== VGLL1 Transcription cofactor vestigial-like protein 1 in Homo sapiens ==

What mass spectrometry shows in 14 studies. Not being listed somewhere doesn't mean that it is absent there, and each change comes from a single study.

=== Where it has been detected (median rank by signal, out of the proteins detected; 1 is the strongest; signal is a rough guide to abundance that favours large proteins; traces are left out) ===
- OE33 cells [no. 1900 of 5500 (1 study)]
- metastatic pancreatic ductal adenocarcinoma tumor [no. 2400 of 7000 (1 study)]
- MDA-MB-468 cells [no. 3500 of 11000 (1 study)]
- BT-20 cells [no. 4400 of 8100 (1 study)]
- Calu-3 cells (Homo sapiens with Severe acute respiratory syndrome coronavirus 2) [no. 4900 of 7400 (1 study)]
- embryoid bodies [no. 6000 of 8900 (1 study)]
- LS180 cells [no. 7000 of 11000 (1 study)]

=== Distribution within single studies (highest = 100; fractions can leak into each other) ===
- urinary tract cancer cells 100, breast cancer cell lines 51, upper aerodigestive tract cancer cell lines 35, pancreas cancer cell lines 33, down to stomach cancer cell lines 10
- HCC1937 cells 100, SK-BR-3 cells 91, HCC1187 cells 64, HCC1954 cells 47, down to BT-549 cells 10
- BT-20 cells 100, HCC1143 cells 16, HCC1419 cells 13, HCC38 cells 8, down to MCF7 cells 4
- HCC1937 cells 100, MDA-MB-468 cells 79, HCC2157 cells 54, SUM185PE cells 28, down to MDA-MB-453 cells 15

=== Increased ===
- embryoid body differentiation vs undifferentiated stem cells, in embryoid bodies differentiated from human HS980 embryonic stem cells vs human HS980 embryonic stem cells: 2.8x (n=3)
- 500 nM brequinar (7 days) vs DMSO, in human PaTu-8902 pancreatic cancer cells: 1.5x (n=3)
- 5 uM brequinar (7 days) vs DMSO, in human PaTu-8902 pancreatic cancer cells: 1.4x (n=3)

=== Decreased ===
- SARS-CoV-2 infection (24 h) vs mock, in human Calu-3 cells: 2x (n=3)
- 10-fold excess cysteine vs complete medium (24 h), in human SKBR3 cells: 1.8x (n=3)

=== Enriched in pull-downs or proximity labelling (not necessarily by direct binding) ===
- StcE E447D pull-down vs unenriched lysate, in StcE E447D mucin pull-downs from human SK-BR-3 breast cancer cell lysate vs human SK-BR-3 breast cancer cell lysate: 18x (n=3)

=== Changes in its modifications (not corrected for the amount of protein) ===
- S116 phosphorylation (Q99990): 10% serum (10 min) vs untreated, in human HaCaT cells: 26x lower (n=4)
- S124 phosphorylation (Q99990): 10% serum (10 min) vs untreated, in human HaCaT cells: 3.7x higher (n=4)